**Mus musculus Smco1 Single-pass membrane and coiled-coil domain-containing protein 1**

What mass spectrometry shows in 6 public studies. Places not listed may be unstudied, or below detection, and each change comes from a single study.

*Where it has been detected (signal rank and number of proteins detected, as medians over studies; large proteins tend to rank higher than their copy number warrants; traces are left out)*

- heart left ventricle: #2100 of 5100 (2 studies, 1700 to 2400)
- right ventricle: #2900 of 4800 (2 studies, 2900 to 3000)
- left ventricle: #2900 of 4700 (2 studies, 2800 to 3000)
- heart: #3900 of 6000 (1 study)

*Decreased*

- NP-40 soluble fraction of left ventricles of 14-17 week old mice; Rbm20 R636Q knock-in vs wild type: 1.5x (n=6)
- right ventricle of mice; Pkp2 conditional knockout vs control: 2.2x (n=5)